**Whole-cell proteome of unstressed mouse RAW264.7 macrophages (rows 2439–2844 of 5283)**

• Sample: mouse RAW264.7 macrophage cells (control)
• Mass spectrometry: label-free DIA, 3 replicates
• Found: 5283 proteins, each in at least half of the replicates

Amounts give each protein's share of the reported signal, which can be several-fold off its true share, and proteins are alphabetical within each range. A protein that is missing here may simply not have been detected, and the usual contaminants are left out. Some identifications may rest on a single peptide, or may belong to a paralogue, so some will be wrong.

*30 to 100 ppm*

| gene | name |
| --- | --- |
| Aars2 | Alanine--tRNA ligase, mitochondrial |
| Abcb7 | Iron-sulfur clusters transporter ABCB7, mitochondrial |
| Abcc1 | Multidrug resistance-associated protein 1 |
| Abhd11 | sn-1-specific diacylglycerol lipase ABHD11 |
| Abhd16a | Phosphatidylserine lipase ABHD16A |
| Abitram | Protein Abitram |
| Acadsb | Short/branched chain specific acyl-CoA dehydrogenase, mitochondrial |
| Acap1 | Arf-GAP with coiled-coil, ANK repeat and PH domain-containing protein 1 |
| Acap2 | Arf-GAP with coiled-coil, ANK repeat and PH domain-containing protein 2 |
| Acbd3 | Golgi resident protein GCP60 |
| Acox3 | Peroxisomal acyl-coenzyme A oxidase 3 |
| Actr10 | Actin-related protein 10 |
| Acyp1 | Acylphosphatase-1 |
| Add3 | Gamma-adducin |
| Afg3l1 | Mitochondrial inner membrane m-AAA protease component AFG3L1 |
| Agk | Acylglycerol kinase, mitochondrial |
| Ak1 | Adenylate kinase isoenzyme 1 |
| Akap8 | A-kinase anchor protein 8 |
| Aldh4a1 | Delta-1-pyrroline-5-carboxylate dehydrogenase, mitochondrial |
| Alpl | Alkaline phosphatase, tissue-nonspecific isozyme |
| Anpep | Aminopeptidase N |
| Ap1s1 | AP-1 complex subunit sigma-1A |
| Ap3d1 | AP-3 complex subunit delta-1 |
| Apbb1ip | Amyloid beta A4 precursor protein-binding family B member 1-interacting protein |
| Apip | Methylthioribulose-1-phosphate dehydratase |
| Apool | MICOS complex subunit Mic27 |
| Appl1 | DCC-interacting protein 13-alpha |
| Arfgef2 | Brefeldin A-inhibited guanine nucleotide-exchange protein 2 |
| Arhgap18 | Rho GTPase-activating protein 18 |
| Arid1a | AT-rich interactive domain-containing protein 1A |
| Arih1 | E3 ubiquitin-protein ligase ARIH1 |
| Armc10 | Armadillo repeat-containing protein 10 |
| Armc6 | Armadillo repeat-containing protein 6 |
| Ascc3 | Activating signal cointegrator 1 complex subunit 3 |
| Ash2l | Set1/Ash2 histone methyltransferase complex subunit ASH2 |
| Atp13a1 | Endoplasmic reticulum transmembrane helix translocase |
| Atp6ap2 | Renin receptor |
| Atp6v0a1 | V-type proton ATPase 116 kDa subunit a 1 |
| Aurkb | Aurora kinase B |
| Bccip | BRCA2 and CDKN1A-interacting protein |
| Bckdhb | 2-oxoisovalerate dehydrogenase subunit beta, mitochondrial |
| Bin1 | Myc box-dependent-interacting protein 1 |
| Birc6 | Dual E2 ubiquitin-conjugating enzyme/E3 ubiquitin-protein ligase BIRC6 |
| Bles03 | UPF0696 protein C11orf68 homolog |
| Card9 | Caspase recruitment domain-containing protein 9 |
| Casp8 | Caspase-8 |
| Cbr4 | 3-oxoacyl-[acyl-carrier-protein] reductase |
| Cbx1 | Chromobox protein homolog 1 |
| Cc2d1b | Coiled-coil and C2 domain-containing protein 1B |
| Ccdc42 | Coiled-coil domain-containing protein 42 |
| Ccdc47 | PAT complex subunit CCDC47 |
| Ccdc50 | Coiled-coil domain-containing protein 50 |
| Ccdc6 | Coiled-coil domain-containing protein 6 |
| Ccdc88b | Coiled-coil domain-containing protein 88B |
| Cd63 | CD63 antigen |
| Cdc23 | Cell division cycle protein 23 homolog |
| Cdc73 | Parafibromin |
| Cebpb | CCAAT/enhancer-binding protein beta |
| Celsr3 | Cadherin EGF LAG seven-pass G-type receptor 3 |
| Chmp1b1 | Charged multivesicular body protein 1B1 |
| Chtf18 | Chromosome transmission fidelity protein 18 homolog |
| Ciao2b | Cytosolic iron-sulfur assembly component 2B |
| Clip1 | CAP-Gly domain-containing linker protein 1 |
| Cnot3 | CCR4-NOT transcription complex subunit 3 |
| Cnot9 | CCR4-NOT transcription complex subunit 9 |
| Cog6 | Conserved oligomeric Golgi complex subunit 6 |
| Cog7 | Conserved oligomeric Golgi complex subunit 7 |
| Commd10 | COMM domain-containing protein 10 |
| Commd6 | COMM domain-containing protein 6 |
| Commd8 | COMM domain-containing protein 8 |
| Cpsf4 | Cleavage and polyadenylation specificity factor subunit 4 |
| Cpt1a | Carnitine O-palmitoyltransferase 1, liver isoform |
| Ctps2 | CTP synthase 2 |
| Cul4a | Cullin-4A |
| Dcaf13 | DDB1- and CUL4-associated factor 13 |
| Dcaf8 | DDB1- and CUL4-associated factor 8 |
| Dcp1a | mRNA-decapping enzyme 1A |
| Ddrgk1 | DDRGK domain-containing protein 1 |
| Ddx41 | Probable ATP-dependent RNA helicase DDX41 |
| Ddx56 | Probable ATP-dependent RNA helicase DDX56 |
| Dgkz | Diacylglycerol kinase zeta |
| Diaph1 | Protein diaphanous homolog 1 |
| Dnajc11 | DnaJ homolog subfamily C member 11 |
| Dnph1 | 5-hydroxymethyl-dUMP N-hydrolase |
| Dohh | Deoxyhypusine hydroxylase |
| Dpf2 | Zinc finger protein ubi-d4 |
| Dpp7 | Dipeptidyl peptidase 2 |
| Dpysl3 | Dihydropyrimidinase-related protein 3 |
| Dync1li2 | Cytoplasmic dynein 1 light intermediate chain 2 |
| Echdc3 | Enoyl-CoA hydratase domain-containing protein 3, mitochondrial |
| Eefsec | Selenocysteine-specific elongation factor |
| Efl1 | Elongation factor-like GTPase 1 |
| Eipr1 | EARP and GARP complex-interacting protein 1 |
| Epb41 | Protein 4.1 |
| Eri1 | 3'-5' exoribonuclease 1 |
| Exoc4 | Exocyst complex component 4 |
| Exosc10 | Exosome complex component 10 |
| Faf2 | FAS-associated factor 2 |
| Fahd1 | Oxaloacetate tautomerase FAHD1, mitochondrial |
| Fam114a2 | Protein FAM114A2 |
| Fam168a | Protein FAM168A |
| Fcer1g | High affinity immunoglobulin epsilon receptor subunit gamma |
| Fcgr1 | High affinity immunoglobulin gamma Fc receptor I |
| Fis1 | Mitochondrial fission 1 protein |
| Fkbp11 | Peptidyl-prolyl cis-trans isomerase FKBP11 |
| Flad1 | FAD synthase |
| Fth1 | Ferritin heavy chain |
| Fyb1 | FYN-binding protein 1 |
| Gabpa | GA-binding protein alpha chain |
| Gadd45gip1 | Large ribosomal subunit protein mL64 |
| Gak | Cyclin-G-associated kinase |
| Galm | Galactose mutarotase |
| Gemin5 | Gem-associated protein 5 |
| Gid8 | Glucose-induced degradation protein 8 homolog |
| Glyr1 | Cytokine-like nuclear factor N-PAC |
| Gm2a | Ganglioside GM2 activator |
| Gmip | GEM-interacting protein |
| Gmppa | Mannose-1-phosphate guanylyltransferase regulatory subunit alpha |
| Gna11 | Guanine nucleotide-binding protein subunit alpha-11 |
| Gnaq | Guanine nucleotide-binding protein G(q) subunit alpha |
| Gnl1 | Guanine nucleotide-binding protein-like 1 |
| Gstm1 | Glutathione S-transferase Mu 1 |
| Gtf3c5 | General transcription factor 3C polypeptide 5 |
| Guk1 | Guanylate kinase |
| Hars2 | Histidine--tRNA ligase, mitochondrial |
| Haus5 | HAUS augmin-like complex subunit 5 |
| Hccs | Holocytochrome c-type synthase |
| Hebp1 | Heme-binding protein 1 |
| Hectd3 | E3 ubiquitin-protein ligase HECTD3 |
| Helb | DNA helicase B |
| Herc4 | Probable E3 ubiquitin-protein ligase HERC4 |
| Hgh1 | Protein HGH1 homolog |
| Hgs | Hepatocyte growth factor-regulated tyrosine kinase substrate |
| Hirip3 | HIRA-interacting protein 3 |
| Hltf | Helicase-like transcription factor |
| Hmgn1 | Non-histone chromosomal protein HMG-14 |
| Hmgn5 | High mobility group nucleosome-binding domain-containing protein 5 |
| Hmox1 | Heme oxygenase 1 |
| Htatip2 | Protein HTATIP2 |
| Ier3ip1 | Immediate early response 3-interacting protein 1 |
| Igbp1 | Immunoglobulin-binding protein 1 |
| IntS13 | Integrator complex subunit 13 |
| Ints3 | Integrator complex subunit 3 |
| Iqsec1 | IQ motif and SEC7 domain-containing protein 1 |
| Irag2 | Inositol 1,4,5-triphosphate receptor associated 2 |
| Ireb2 | Iron-responsive element-binding protein 2 |
| Irf3 | Interferon regulatory factor 3 |
| Irgm1 | Immunity-related GTPase family M protein 1 |
| Isy1 | Pre-mRNA-splicing factor ISY1 homolog |
| Iws1 | Protein IWS1 homolog |
| Kcnab2 | Voltage-gated potassium channel subunit beta-2 |
| Klc2 | Kinesin light chain 2 |
| Klhdc4 | Kelch domain-containing protein 4 |
| Kntc1 | Kinetochore-associated protein 1 |
| Kpna1 | Importin subunit alpha-5 |
| Lactb | Serine beta-lactamase-like protein LACTB, mitochondrial |
| Lage3 | EKC/KEOPS complex subunit Lage3 |
| Lamtor3 | Ragulator complex protein LAMTOR3 |
| Larp7 | La-related protein 7 |
| Lars2 | Probable leucine--tRNA ligase, mitochondrial |
| Las1l | Ribosomal biogenesis protein LAS1L |
| Lemd2 | LEM domain-containing protein 2 |
| Lig3 | DNA ligase 3 |
| Llph | Protein LLP homolog |
| Lpcat1 | Lysophosphatidylcholine acyltransferase 1 |
| Lrp6 | Low-density lipoprotein receptor-related protein 6 |
| Lrrfip1 | Leucine-rich repeat flightless-interacting protein 1 |
| Lsg1 | Large subunit GTPase 1 homolog |
| Lsm1 | U6 snRNA-associated Sm-like protein LSm1 |
| Lyrm4 | LYR motif-containing protein 4 |
| Lzic | Protein LZIC |
| Man2a1 | Alpha-mannosidase 2 |
| Map1lc3b | Microtubule-associated protein 1 light chain 3 beta |
| Map7d1 | MAP7 domain-containing protein 1 |
| Mbd2 | Methyl-CpG-binding domain protein 2 |
| Mbd3 | Methyl-CpG-binding domain protein 3 |
| Mccc1 | Methylcrotonoyl-CoA carboxylase subunit alpha, mitochondrial |
| Mccc2 | Methylcrotonoyl-CoA carboxylase beta chain, mitochondrial |
| Mdc1 | Mediator of DNA damage checkpoint protein 1 |
| Mdp1 | Magnesium-dependent phosphatase 1 |
| Mef2d | Myocyte-specific enhancer factor 2D |
| Mettl26 | Methyltransferase-like 26 |
| Mmgt1 | ER membrane protein complex subunit 5 |
| Mre11 | Double-strand break repair protein MRE11 |
| Mrpl19 | Large ribosomal subunit protein bL19m |
| Mrpl3 | Large ribosomal subunit protein uL3m |
| Mrpl34 | Large ribosomal subunit protein bL34m |
| Mrpl45 | Large ribosomal subunit protein mL45 |
| Mrpl47 | Large ribosomal subunit protein uL29m |
| Mrpl50 | Large ribosomal subunit protein mL50 |
| Mrps10 | Small ribosomal subunit protein uS10m |
| Mrps18b | Small ribosomal subunit protein mS40 |
| Mrps25 | Small ribosomal subunit protein mS25 |
| Msh6 | DNA mismatch repair protein Msh6 |
| Mtnd4 | NADH-ubiquinone oxidoreductase chain 4 |
| Mvd | Diphosphomevalonate decarboxylase |
| Myo1a | Unconventional myosin-Ia |
| Myo1b | Unconventional myosin-Ib |
| Myo1d | Unconventional myosin-Id |
| Myo1g | Unconventional myosin-Ig |
| Myo9b | Unconventional myosin-IXb |
| Nab2 | NGFI-A-binding protein 2 |
| Ncbp3 | Nuclear cap-binding protein subunit 3 |
| Ndufs4 | NADH dehydrogenase [ubiquinone] iron-sulfur protein 4, mitochondrial |
| Ndufs6 | NADH dehydrogenase [ubiquinone] iron-sulfur protein 6, mitochondrial |
| Nipsnap1 | Protein NipSnap homolog 1 |
| Nipsnap2 | Protein NipSnap homolog 2 |
| Nit2 | Omega-amidase NIT2 |
| Nol6 | Nucleolar protein 6 |
| Nr2c2ap | Nuclear receptor 2C2-associated protein |
| Nrf1 | Nuclear respiratory factor 1 |
| Nt5dc3 | 5'-nucleotidase domain-containing protein 3 |
| Nubp1 | Cytosolic Fe-S cluster assembly factor NUBP1 |
| Nudt16l1 | Tudor-interacting repair regulator protein |
| Nudt2 | Bis(5'-nucleosyl)-tetraphosphatase [asymmetrical] |
| Nudt3 | Diphosphoinositol polyphosphate phosphohydrolase 1 |
| Nudt9 | ADP-ribose pyrophosphatase, mitochondrial |
| Numb | Protein numb homolog |
| Nup43 | Nucleoporin Nup43 |
| Nwd2 | NACHT and WD repeat domain-containing protein 2 |
| Oasl1 | 2'-5'-oligoadenylate synthase-like protein 1 |
| Oga | Protein O-GlcNAcase |
| Opa1 | Dynamin-like GTPase OPA1, mitochondrial |
| Osbp | Oxysterol-binding protein 1 |
| Oxa1l | Mitochondrial inner membrane protein OXA1L |
| Pacs1 | Phosphofurin acidic cluster sorting protein 1 |
| Pacsin2 | Protein kinase C and casein kinase substrate in neurons protein 2 |
| Paf1 | RNA polymerase II-associated factor 1 homolog |
| Paip1 | Polyadenylate-binding protein-interacting protein 1 |
| Parp9 | Protein mono-ADP-ribosyltransferase PARP9 |
| Pbrm1 | Protein polybromo-1 |
| Pcyox1l | Prenylcysteine oxidase 1-like |
| Pdcd4 | Programmed cell death protein 4 |
| Pdcl3 | Phosducin-like protein 3 |
| Pex11b | Peroxisomal membrane protein 11B |
| Pfdn5 | Prefoldin subunit 5 |
| Phax | Phosphorylated adapter RNA export protein |
| Phf21b | PHD finger protein 21B |
| Pi4k2a | Phosphatidylinositol 4-kinase type 2-alpha |
| Picalm | Phosphatidylinositol-binding clathrin assembly protein |
| Pigk | GPI-anchor transamidase |
| Pik3r1 | Phosphatidylinositol 3-kinase regulatory subunit alpha |
| Pip4p1 | Type 1 phosphatidylinositol 4,5-bisphosphate 4-phosphatase |
| Pip4p2 | Type 2 phosphatidylinositol 4,5-bisphosphate 4-phosphatase |
| Plbd2 | Putative phospholipase B-like 2 |
| Plcb2 | 1-phosphatidylinositol 4,5-bisphosphate phosphodiesterase beta-2 |
| Plcb3 | 1-phosphatidylinositol 4,5-bisphosphate phosphodiesterase beta-3 |
| Plgrkt | Plasminogen receptor (KT) |
| Plrg1 | Pleiotropic regulator 1 |
| Pmvk | Phosphomevalonate kinase |
| Pofut2 | GDP-fucose protein O-fucosyltransferase 2 |
| Pola2 | DNA polymerase alpha subunit B |
| Polr2a | DNA-directed RNA polymerase II subunit RPB1 |
| Pon2 | Serum paraoxonase/arylesterase 2 |
| Ppan | Suppressor of SWI4 1 homolog |
| Ppie | Peptidyl-prolyl cis-trans isomerase E |
| Ppif | Peptidyl-prolyl cis-trans isomerase F, mitochondrial |
| Ppig | Peptidyl-prolyl cis-trans isomerase G |
| Ppp1r12a | Protein phosphatase 1 regulatory subunit 12A |
| Ppp2r5a | Serine/threonine-protein phosphatase 2A 56 kDa regulatory subunit alpha isoform |
| Ppp2r5c | Serine/threonine-protein phosphatase 2A 56 kDa regulatory subunit gamma isoform |
| Ppp4r2 | Serine/threonine-protein phosphatase 4 regulatory subunit 2 |
| Ppp4r3a | Serine/threonine-protein phosphatase 4 regulatory subunit 3A |
| Ppt2 | Lysosomal thioesterase PPT2 |
| Ppwd1 | Peptidylprolyl isomerase domain and WD repeat-containing protein 1 |
| Prex1 | Phosphatidylinositol 3,4,5-trisphosphate-dependent Rac exchanger 1 protein |
| Prkaa1 | 5'-AMP-activated protein kinase catalytic subunit alpha-1 |
| Prkra | Interferon-inducible double-stranded RNA-dependent protein kinase activator A |
| Prmt3 | Protein arginine N-methyltransferase 3 |
| Prorsd1 | Prolyl-tRNA synthetase associated domain-containing protein 1 |
| Prp4k | Serine/threonine-protein kinase PRP4 homolog |
| Prrc2a | Protein PRRC2A |
| Psen1 | Presenilin-1 |
| Psmb9 | Proteasome subunit beta type-9 |
| Psmg2 | Proteasome assembly chaperone 2 |
| Pstpip1 | Proline-serine-threonine phosphatase-interacting protein 1 |
| Pstpip2 | Proline-serine-threonine phosphatase-interacting protein 2 |
| Ptgr1 | Prostaglandin reductase 1 |
| Ptgr3 | Prostaglandin reductase-3 |
| Ptk2 | Focal adhesion kinase 1 |
| Pus7l | Pseudouridylate synthase PUS7L |
| Pwp1 | Periodic tryptophan protein 1 homolog |
| Pwp2 | Periodic tryptophan protein 2 homolog |
| Q8WUR0 | Protein C19orf12 homolog |
| Rab32 | Ras-related protein Rab-32 |
| Rab35 | Ras-related protein Rab-35 |
| Rab3gap1 | Rab3 GTPase-activating protein catalytic subunit |
| Rab5a | Ras-related protein Rab-5A |
| Rap1gds1 | Rap1 GTPase-GDP dissociation stimulator 1 |
| Rap2a | Ras-related protein Rap-2a |
| Rbbp6 | E3 ubiquitin-protein ligase RBBP6 |
| Rbm22 | Pre-mRNA-splicing factor RBM22 |
| Rcsd1 | CapZ-interacting protein |
| Reep6 | Receptor expression-enhancing protein 6 |
| Rela | Transcription factor p65 |
| Riok2 | Serine/threonine-protein kinase RIO2 |
| Rnaseh2c | Ribonuclease H2 subunit C |
| Rnf7 | RING-box protein 2 |
| Rock2 | Rho-associated protein kinase 2 |
| Rpl7l1 | Large ribosomal subunit protein uL30-like 1 |
| Rprd1a | Regulation of nuclear pre-mRNA domain-containing protein 1A |
| Rps19bp1 | Active regulator of SIRT1 |
| Rps27a | Ubiquitin-ribosomal protein eS31 fusion protein |
| Rragc | Ras-related GTP-binding protein C |
| Rras | Ras-related protein R-Ras |
| Rras2 | Ras-related protein R-Ras2 |
| Rrp15 | RRP15-like protein |
| Rwdd4 | RWD domain-containing protein 4 |
| Sart1 | U4/U6.U5 tri-snRNP-associated protein 1 |
| Sbno1 | Protein strawberry notch homolog 1 |
| Scarb1 | Scavenger receptor class B member 1 |
| Sdad1 | Protein SDA1 homolog |
| Sdcbp | Syntenin-1 |
| Sec23ip | SEC23-interacting protein |
| Sec24a | Protein transport protein Sec24A |
| Seh1l | Nucleoporin SEH1 |
| Setd3 | Actin-histidine N-methyltransferase |
| Sf3b5 | Splicing factor 3B subunit 5 |
| Sf3b6 | Splicing factor 3B subunit 6 |
| Sil1 | Nucleotide exchange factor SIL1 |
| Sipa1 | Signal-induced proliferation-associated protein 1 |
| Slc12a9 | Solute carrier family 12 member 9 |
| Slc15a4 | Solute carrier family 15 member 4 |
| Slc2a6 | Solute carrier family 2, facilitated glucose transporter member 6 |
| Slc30a7 | Zinc transporter 7 |
| Slc5a3 | Sodium/myo-inositol cotransporter |
| Smpdl3b | Acid sphingomyelinase-like phosphodiesterase 3b |
| Snrpf | Small nuclear ribonucleoprotein F |
| Snx8 | Sorting nexin-8 |
| Sp100 | Nuclear autoantigen Sp-100 |
| Sp110 | Sp110 nuclear body protein |
| Spag9 | C-Jun-amino-terminal kinase-interacting protein 4 |
| Sphk2 | Sphingosine kinase 2 |
| Spns1 | Protein spinster homolog 1 |
| Sptlc2 | Serine palmitoyltransferase 2 |
| Srbd1 | S1 RNA-binding domain-containing protein 1 |
| Srp14 | Signal recognition particle 14 kDa protein |
| Ssu72 | RNA polymerase II subunit A C-terminal domain phosphatase SSU72 |
| Stap1 | Signal-transducing adaptor protein 1 |
| Strip1 | Striatin-interacting protein 1 |
| Strn | Striatin |
| Stx8 | Syntaxin-8 |
| Stxbp5 | Syntaxin-binding protein 5 |
| Supt6h | Transcription elongation factor SPT6 |
| Surf6 | Surfeit locus protein 6 |
| Sypl1 | Synaptophysin-like protein 1 |
| Tacc1 | Transforming acidic coiled-coil-containing protein 1 |
| Tamm41 | Phosphatidate cytidylyltransferase, mitochondrial |
| Tap1 | Antigen peptide transporter 1 |
| Tbl2 | Transducin beta-like protein 2 |
| Tex10 | Testis-expressed protein 10 |
| Tfip11 | Tuftelin-interacting protein 11 |
| Thada | tRNA (32-2'-O)-methyltransferase regulator THADA |
| Timm17b | Mitochondrial import inner membrane translocase subunit Tim17-B |
| Timm21 | Mitochondrial import inner membrane translocase subunit Tim21 |
| Tmc5 | Transmembrane channel-like protein 5 |
| Tmed2 | Transmembrane emp24 domain-containing protein 2 |
| Tmem165 | Putative divalent cation/proton antiporter TMEM165 |
| Tnip2 | TNFAIP3-interacting protein 2 |
| Tollip | Toll-interacting protein |
| Tom1 | Target of Myb1 membrane trafficking protein |
| Tradd | Tumor necrosis factor receptor type 1-associated DEATH domain protein |
| Trex1 | Three-prime repair exonuclease 1 |
| Trim56 | E3 ubiquitin-protein ligase TRIM56 |
| Tsg101 | Tumor susceptibility gene 101 protein |
| Ttc1 | Tetratricopeptide repeat protein 1 |
| Ttc27 | Tetratricopeptide repeat protein 27 |
| Tubb4a | Tubulin beta-4A chain |
| Tubgcp2 | Gamma-tubulin complex component 2 |
| Txlna | Alpha-taxilin |
| Ubac2 | Ubiquitin-associated domain-containing protein 2 |
| Ube2e1 | Ubiquitin-conjugating enzyme E2 E1 |
| Ubqln4 | Ubiquilin-4 |
| Ufc1 | Ubiquitin-fold modifier-conjugating enzyme 1 |
| Ufm1 | Ubiquitin-fold modifier 1 |
| Ufsp2 | Ufm1-specific protease 2 |
| Usp24 | Ubiquitin carboxyl-terminal hydrolase 24 |
| Utp14a | U3 small nucleolar RNA-associated protein 14 homolog A |
| Utp3 | Something about silencing protein 10 |
| Utp6 | U3 small nucleolar RNA-associated protein 6 homolog |
| Uxt | Protein UXT |
| Vamp7 | Vesicle-associated membrane protein 7 |
| Vcpip1 | Deubiquitinating protein VCPIP1 |
| Vps26c | Vacuolar protein sorting-associated protein 26C |
| Vps28 | Vacuolar protein sorting-associated protein 28 homolog |
| Vps33b | Vacuolar protein sorting-associated protein 33B |
| Vps35l | VPS35 endosomal protein-sorting factor-like |
| Vps39 | Vam6/Vps39-like protein |
| Washc1 | WASH complex subunit 1 |
| Washc4 | WASH complex subunit 4 |
| Wbp11 | WW domain-binding protein 11 |
| Wdhd1 | WD repeat and HMG-box DNA-binding protein 1 |
| Wdr3 | WD repeat-containing protein 3 |
| Wdr74 | WD repeat-containing protein 74 |
| Wdr81 | WD repeat-containing protein 81 |
| Wdr91 | WD repeat-containing protein 91 |
| Xab2 | Pre-mRNA-splicing factor SYF1 |
| Xrn1 | 5'-3' exoribonuclease 1 |
| Yipf4 | Protein YIPF4 |
| Yipf5 | Protein YIPF5 |
| Ythdf3 | YTH domain-containing family protein 3 |
| Zc3hc1 | Zinc finger C3HC-type protein 1 |
| Zcchc8 | Zinc finger CCHC domain-containing protein 8 |
| Znf12 | Zinc finger protein 12 |
| Znf326 | DBIRD complex subunit ZNF326 |
| Zranb2 | Zinc finger Ran-binding domain-containing protein 2 |